**yobM (Uncharacterized protein YobM) in Bacillus subtilis**

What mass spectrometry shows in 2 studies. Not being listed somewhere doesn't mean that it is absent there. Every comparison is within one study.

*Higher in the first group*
- pellicle biofilm of Bacillus subtilis NCIB 3610; 20 h vs 8 h of biofilm growth: 2.4-fold (n=3)
- pellicle biofilm of Bacillus subtilis NCIB 3610; 32 h vs 8 h of biofilm growth: 2.6-fold (n=3)

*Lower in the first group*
- Bacillus subtilis strain 168 (KM0) cells grown in mineral salt medium; 75 g/L surfactin (10 min) vs untreated: 1.5-fold (n=3)